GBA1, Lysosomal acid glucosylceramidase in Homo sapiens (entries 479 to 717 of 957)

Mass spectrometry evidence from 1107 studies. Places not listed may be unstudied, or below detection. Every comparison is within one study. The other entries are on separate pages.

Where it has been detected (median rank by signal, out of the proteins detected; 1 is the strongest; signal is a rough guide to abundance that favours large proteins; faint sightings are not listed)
* A549 cells (Homo sapiens with Simian adenovirus Y25 with Severe acute respiratory syndrome coronavirus 2) | rank 2600 of 6400 (1 study)
* iPSC-derived cortical neurons | rank 2400 of 5500 (2 studies, 1500 to 3300)
* trophectoderm stem cells | rank 1800 of 3000 (1 study)
* jejunal enterocytes | rank 2600 of 6200 (1 study)
* HCC1937 cells | rank 2100 of 4100 (1 study)
* MO3.13 cells | rank 1800 of 3200 (1 study)
* stem cell-derived cerebral organoids | rank 2400 of 5600 (1 study)
* A549-ACE2 cells | rank 2400 of 5400 (2 studies, 2100 to 2700)
* RPMI-8226 cells | rank 2600 of 6200 (2 studies, 2400 to 2800)
* jejunal mucosa | rank 2600 of 6400 (1 study)
* neural stem cells | rank 3000 of 8400 (2 studies, 2300 to 3800)
* tumor | rank 2600 of 6200 (1 study)
* ML-2 cells | rank 2500 of 5800 (1 study)
* KG-1a cells | rank 2600 of 6000 (1 study)
* high-grade glioma | rank 1900 of 3500 (2 studies, 1300 to 2600)
* UMRC-2 cells | rank 1600 of 2400 (1 study)
* T-REx-293 cells | rank 2800 of 7100 (2 studies, 2700 to 2900)
* HEK293T cells (Homo sapiens with Severe acute respiratory syndrome coronavirus 2) | rank 2400 of 5200 (1 study)
* neural progenitor cells | rank 2700 of 6500 (2 studies, 2400 to 3000)
* cardiac organoids | rank 2400 of 5200 (2 studies, 2100 to 2700)
* iPSC-derived midbrain progenitor cells | rank 2700 of 6700 (1 study)
* HEK293A cells | rank 2200 of 4400 (1 study)
* keratinocytes | rank 2200 of 4200 (4 studies, 1100 to 2400)
* colon goblet cells | rank 2800 of 6800 (1 study)
* breast cell lines | rank 1600 of 2300 (1 study)
* peripheral blood leukemia cells | rank 2500 of 5600 (3 studies, 2400 to 2700)
* pancreas | rank 2700 of 6300 (2 studies, 2500 to 2900)
* HAP1 cells | rank 2800 of 7100 (9 studies, middle half 2600 to 3300)
* luminal progenitor cells | rank 2600 of 5800 (1 study)
* HCT116 cells | rank 2600 of 6000 (19 studies, middle half 2300 to 3100)
* SKM-1 cells | rank 2600 of 6000 (1 study)
* craniopharyngioma | rank 2000 of 3600 (1 study)
* OE19 cells | rank 2000 of 3200 (1 study)
* tumor pericytes | rank 2600 of 5600 (1 study)
* urinary bladder | rank 2300 of 4600 (1 study)
* DAOY cells | rank 2600 of 5900 (2 studies, 2400 to 2900)
* monocyte-derived mature dendritic cells (Homo sapiens with Human alphaherpesvirus 1) | rank 2200 of 3900 (1 study)
* stem cell-derived cardiomyocyte aggregates | rank 2200 of 4000 (1 study)
* CD8+ CAR-T cells | rank 2800 of 6400 (1 study)
* A673 cells | rank 2700 of 5900 (2 studies, 2600 to 2700)
* brainstem | rank 2200 of 4000 (1 study)
* PeTa cells | rank 2100 of 3700 (1 study)
* MOLM-13 cells | rank 3000 of 7600 (2 studies, 2900 to 3200)
* HaCaT cells | rank 3000 of 7500 (4 studies, 1400 to 3400)
* HepG2 cells | rank 3100 of 7700 (13 studies, middle half 1900 to 3600)
* HL-60 cells | rank 2600 of 5800 (2 studies, 2400 to 2900)
* OCI-Ly1 cells | rank 3100 of 7900 (1 study)
* pelvis | rank 2600 of 5400 (1 study)
* liver | rank 2400 of 4800 (11 studies, middle half 1600 to 2700)
* monocyte-derived mature dendritic cells | rank 2200 of 3900 (1 study)
* kidney organoids | rank 2200 of 3800 (2 studies, 2100 to 2300)
* lymphoma cell lines | rank 3400 of 9100 (1 study)
* sperm | rank 2500 of 5000 (3 studies, 2100 to 3300)
* neuroblastoma cells | rank 2200 of 3800 (1 study)
* skull | rank 2300 of 4200 (2 studies, 2200 to 2400)
* aortic smooth muscle cells | rank 2600 of 5300 (1 study)
* mature monocyte-derived dendritic cells (Homo sapiens with human herpesvirus 1) | rank 2200 of 3800 (1 study)
* sensorimotor cortex | rank 2000 of 3200 (1 study)
* colorectal cancer organoids | rank 2800 of 6300 (2 studies, 1700 to 4000)
* Caki-2 cells | rank 2000 of 3300 (1 study)
* C3A cells | rank 2100 of 3400 (1 study)
* hepatocyte spheroids | rank 2000 of 3200 (3 studies, 1500 to 2200)
* Kasumi-1 cells | rank 2600 of 5200 (2 studies, 2300 to 2800)
* middle temporal gyrus | rank 2000 of 3200 (1 study)
* hepatic progenitor cells | rank 2100 of 3400 (1 study)
* UM-UC-3 cells | rank 2600 of 5200 (1 study)
* colon cancer cells | rank 2800 of 6100 (1 study)
* HMy2.C1R cells | rank 3200 of 7700 (1 study)
* LPS141 cells | rank 2900 of 6600 (1 study)
* U937 cells | rank 2600 of 5400 (4 studies, 2000 to 3500)
* WPMY-1 cells | rank 2000 of 3100 (1 study)
* SK-OV-3 cells | rank 2500 of 4800 (3 studies, 1500 to 2500)
* ACHN cells | rank 2100 of 3400 (1 study)
* MDA-MB-231-LM2 cells | rank 2700 of 5600 (1 study)
* VL-17A cells | rank 2800 of 6100 (1 study)
* pluripotent stem cell-derived neurons | rank 2300 of 4100 (1 study)
* medulla oblongata | rank 2000 of 2900 (1 study)
* SCC13 cells | rank 2400 of 4400 (1 study)
* KMS-34 cells | rank 2500 of 4700 (1 study)
* PNT1A cells | rank 2700 of 5300 (1 study)
* mitral valve | rank 2000 of 3000 (1 study)
* platelets | rank 2100 of 3300 (2 studies, 1900 to 2400)
* MEG-01 cells | rank 3200 of 7300 (2 studies, 2000 to 4300)
* leukemic stem/progenitor cells | rank 3300 of 7800 (1 study)
* SiHa cells (Homo sapiens with Human papillomavirus type 16) | rank 2300 of 3900 (1 study)
* A549 cells (Homo sapiens with Influenza B virus) | rank 2700 of 5300 (1 study)
* H1792 cells | rank 2000 of 2900 (1 study)
* mobilized peripheral blood CD34+ cells | rank 3400 of 8300 (1 study)
* skin mast cells | rank 2000 of 2900 (1 study)
* RKO cells | rank 2900 of 5900 (7 studies, 2400 to 3500)
* MV4-11 cells | rank 3100 of 6700 (5 studies, 2000 to 4200)
* CD34+ bone marrow cells | rank 2400 of 4100 (1 study)
* HCT-15 cells | rank 2900 of 5900 (2 studies)
* hepatocytes | rank 2700 of 5200 (2 studies, 2500 to 3000)
* KM12 cells | rank 2800 of 5500 (2 studies, 2400 to 3200)
* IGROV1 cells | rank 2700 of 5200 (1 study)
* mammary epithelial and breast cancer cell lines | rank 2500 of 4300 (1 study)
* prefrontal cortex | rank 3500 of 8500 (1 study)
* endometrium | rank 2400 of 4000 (1 study)
* acute myeloid leukemia cells | rank 2500 of 4300 (1 study)
* LUHMES cells | rank 2600 of 4700 (2 studies, 1500 to 3700)
* tonsil | rank 2700 of 5000 (1 study)
* HBEC3-KT cells | rank 2600 of 4600 (1 study)
* TEX cells | rank 3200 of 6800 (1 study)
* VCaP cells | rank 3100 of 6300 (2 studies, 3000 to 3100)
* RPTEC/TERT1 cells | rank 2500 of 4000 (1 study)
* H9 embryonic stem cells | rank 2600 of 4600 (1 study)
* intracellular in epithelial cells (Pseudomonas aeruginosa with Homo sapiens) | rank 2500 of 4200 (1 study)
* HMEC-1 cells | rank 2300 of 3300 (1 study)
* iPSC-derived podocytes | rank 2300 of 3400 (1 study)
* OVCAR-8 cells | rank 3100 of 6300 (2 studies)
* BT40 cells | rank 2700 of 4600 (1 study)
* peripheral blood mononuclear cells | rank 3100 of 6100 (4 studies, 1500 to 4200)
* femoral artery | rank 2400 of 3600 (1 study)
* RS4;11 cells | rank 3000 of 5800 (1 study)
* urothelial cells (Homo sapiens with BK polyomavirus) | rank 3500 of 7500 (1 study)
* U1 cells (Homo sapiens with Human immunodeficiency virus 1) | rank 3200 of 6400 (1 study)
* KG-1 cells | rank 3100 of 6000 (1 study)
* HK-2 cells (Homo sapiens with Severe acute respiratory syndrome coronavirus 2) | rank 2600 of 4300 (1 study)
* SW48 cells | rank 2300 of 3400 (1 study)
* telencephalic organoids | rank 3100 of 5900 (1 study)
* embryoid bodies | rank 3400 of 7200 (1 study)
* H460 cells | rank 3300 of 6500 (1 study)
* SK-BR-3 cells | rank 3000 of 5700 (2 studies, 2700 to 3300)
* SeAx cells | rank 2400 of 3500 (1 study)
* MUTZ-3 cells | rank 2600 of 4200 (1 study)
* HepAD38 cells | rank 2700 of 4400 (1 study)
* iPSC-derived neuronal cells | rank 3600 of 7600 (1 study)
* GP2d cells | rank 3300 of 6200 (1 study)
* PSN1 cells | rank 3900 of 8900 (1 study)
* A375R cells | rank 3200 of 5600 (1 study)
* N/TERT keratinocytes | rank 2900 of 4700 (1 study)
* K562 cells | rank 3700 of 7500 (9 studies, middle half 2300 to 4000)
* CD4+ T cells | rank 3700 of 7700 (2 studies, 3500 to 3900)
* SET-2 cells | rank 3300 of 5900 (1 study)
* ovarian carcinoma | rank 2800 of 4400 (1 study)
* induced pluripotent stem cells | rank 3800 of 7800 (12 studies, middle half 3100 to 4600)
* transplanted colon organoids | rank 2900 of 4700 (1 study)
* urothelial cells | rank 3700 of 7500 (1 study)
* intermediate monocytes | rank 2800 of 4100 (1 study)
* SD-1 cells | rank 3300 of 5700 (1 study)
* temporal cortex | rank 3200 of 5300 (1 study)
* colon organoids | rank 3300 of 5400 (2 studies, 1500 to 5000)
* HaCaT cells (Homo sapiens with Human alphaherpesvirus 1) | rank 3600 of 6600 (1 study)
* brain | rank 3400 of 5700 (2 studies, 2700 to 4000)
* myocardium | rank 3500 of 6000 (1 study)
* UT-7 cells | rank 3500 of 5900 (1 study)
* Ramos cells | rank 3100 of 4500 (1 study)
* JeKo-1 cells | rank 3400 of 5500 (1 study)
* colorectal adenoma | rank 3300 of 5200 (2 studies, 3100 to 3500)
* EGI-1 cells | rank 3500 of 5800 (1 study)
* Mast97 cells | rank 4300 of 8700 (1 study)
* THP-1 cells (Homo sapiens with Semliki Forest virus) | rank 3300 of 4900 (1 study)
* ES-2 cells | rank 3200 of 4800 (1 study)
* oral squamous cell carcinoma | rank 3200 of 4600 (1 study)
* HEL cells | rank 3500 of 5500 (1 study)
* MOLT-4 cells | rank 3700 of 6100 (1 study)
* blastocyst | rank 3700 of 5800 (1 study)
* HEL92.1.7 cells | rank 3700 of 5800 (1 study)
* Jurkat cells | rank 4600 of 8100 (4 studies, 3300 to 5200)
* MAST109 cells | rank 4800 of 8700 (1 study)
* RC-K8 cells | rank 4700 of 7800 (1 study)
* trophectoderm-like cells | rank 5000 of 8600 (1 study)
* KBM-7 cells | rank 4800 of 7500 (1 study)
* KCNR cells | rank 5200 of 8700 (1 study)
* cultured breast cell line | rank 4600 of 6900 (1 study)
* CD34+ hematopoietic stem/progenitor cells | rank 4700 of 7000 (1 study)

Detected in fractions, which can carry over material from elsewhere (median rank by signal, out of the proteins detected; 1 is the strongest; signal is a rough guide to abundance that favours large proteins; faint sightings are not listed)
* A549 cells, late endosomes (Homo sapiens with Influenza A virus) | rank 33 of 7200 (1 study)
* ARPE-19 cells, late endosomes | rank 30 of 2400 (1 study)
* IMR-90 cells, lysosomes | rank 34 of 1300 (1 study)
* HEK293T cells, lysosomes | rank 55 of 2700 (1 study)
* colorectal cancer organoids, culture medium | rank 120 of 3700 (1 study)
* engineered vascular tissue, soluble extract | rank 240 of 8100 (1 study)
* metastatic melanoma tissue, extracellular vesicles | rank 230 of 6000 (1 study)
* HEK293T cells, culture medium | rank 120 of 1600 (1 study)
* MDA-MB-231 cells, culture medium | rank 180 of 2700 (3 studies, 120 to 280)
* A549 cells, early endosomes (Homo sapiens with Influenza A virus) | rank 300 of 7400 (1 study)
* LN-308 cells, culture medium | rank 130 of 1100 (1 study)
* SK-N-BE(2)-C cells, plasma membrane | rank 310 of 4900 (1 study)
* ARPE-19 cells, early endosomes | rank 220 of 2600 (1 study)
* foreskin fibroblasts, cytoplasm | rank 390 of 5900 (1 study)
* H1975 cells, culture medium | rank 180 of 1200 (1 study)
* MCF7 cells, extracellular vesicles | rank 270 of 2600 (1 study)
* MHCCLM3 cells, extracellular vesicles | rank 210 of 1500 (1 study)
* PANC-1 cells, culture medium | rank 190 of 1200 (1 study)
* glioblastoma cells, mitochondria-associated membranes | rank 470 of 7500 (1 study)
* SH-SY5Y cells, cell surface | rank 260 of 2300 (1 study)
* IMR-5 cells, plasma membrane | rank 380 of 4500 (1 study)
* JEG-3 cells, extracellular vesicles (Homo sapiens with Zika virus) | rank 230 of 1600 (1 study)
* engineered vascular tissue, ECM-enriched extract (guanidine) | rank 530 of 7800 (1 study)
* H522 cells, culture medium | rank 220 of 1300 (1 study)
* fibroblasts, mitochondria | rank 300 of 2300 (1 study)
* LNCaP cells, extracellular vesicles | rank 380 of 3800 (1 study)
* NGP cells, plasma membrane | rank 460 of 5500 (1 study)
* HepG2 cells, mitochondria | rank 260 of 1700 (1 study)
* HCT116 cells, membranes | rank 410 of 3800 (1 study)
* SK-N-AS cells, plasma membrane | rank 460 of 4400 (1 study)
* NBL-S cells, plasma membrane | rank 480 of 4800 (1 study)
* urine, extracellular vesicles | rank 360 of 2700 (3 studies, 250 to 680)
* lung cancer cell lines, culture medium | rank 450 of 4100 (1 study)
* MIA PaCa-2 cells, culture medium | rank 370 of 2500 (3 studies, 220 to 510)
* SH-SY5Y cells, mitochondria | rank 400 of 3000 (1 study)
* breast fibroblasts, extracellular vesicles | rank 320 of 1900 (1 study)
* fibroblasts, organelles | rank 610 of 6700 (1 study)
* SH-SY5Y cells, plasma membrane | rank 530 of 4600 (1 study)
* JEG-3 cells, extracellular vesicles | rank 320 of 1600 (1 study)
* U2OS cells, mitochondria | rank 360 of 2100 (1 study)
* fibroblasts, organelles (Homo sapiens with Murine respirovirus) | rank 660 of 6700 (1 study)
* PC-3 cells, membranes | rank 540 of 4600 (1 study)
* skin, amyloid fibril extract | rank 350 of 1900 (1 study)
* MHCC97L cells, extracellular vesicles | rank 310 of 1500 (1 study)
* K562 cells, lysosomes | rank 510 of 3700 (1 study)
* HEK293 cells, mitochondria | rank 640 of 5700 (2 studies, 440 to 850)
* RKO cells, culture medium | rank 400 of 2200 (1 study)
* U2OS cells, mitochondrial membranes | rank 590 of 3600 (1 study)
* amniotic fluid, extracellular vesicles | rank 650 of 4100 (2 studies, 470 to 830)
* NLF cells, plasma membrane | rank 690 of 4300 (1 study)
* adipose-derived mesenchymal stromal cells, culture medium | rank 660 of 3700 (2 studies, 230 to 1100)
* SUIT-2 cells, culture medium | rank 470 of 1900 (1 study)
* SHEP21N cells, membranes | rank 620 of 3200 (1 study)
* AGS cells, extracellular vesicles (Homo sapiens with Helicobacter pylori) | rank 440 of 1600 (1 study)
* WI-26 fibroblasts, culture medium | rank 490 of 2000 (1 study)
* adipocytes, culture medium | rank 450 of 1600 (1 study)
* HEK293T cells, REEP5-positive ER membrane vesicles | rank 690 of 3700 (1 study)
* NB-EBC1 cells, plasma membrane | rank 820 of 5000 (1 study)
* neuroblastoma xenograft, plasma membrane | rank 780 of 4400 (1 study)
* L363 cells, cell surface | rank 650 of 3000 (1 study)
* nasal epithelial cells, mucus | rank 760 of 4000 (1 study)
* pancreatic cancer cell lines, culture medium | rank 790 of 4100 (1 study)
* RPE1 cells, DNA-protein cross-links | rank 590 of 2200 (1 study)
* MDA-MB-231 cells, extracellular vesicles | rank 550 of 1900 (1 study)
* HCT116 cells, culture medium | rank 630 of 2500 (1 study)
* cancer-associated fibroblasts, culture medium | rank 820 of 4100 (1 study)
* KM12L4a cells, culture medium | rank 700 of 2700 (1 study)
* HUVEC, culture medium | rank 760 of 3100 (1 study)
* bronchial epithelial cells, mucus | rank 900 of 4000 (1 study)
* NCI-H358 tumoroids, extracellular matrix extract | rank 740 of 2500 (1 study)
* ASC52telo cells, extracellular vesicles | rank 900 of 3700 (1 study)
* colorectal cancer cell lines, culture medium | rank 950 of 4100 (1 study)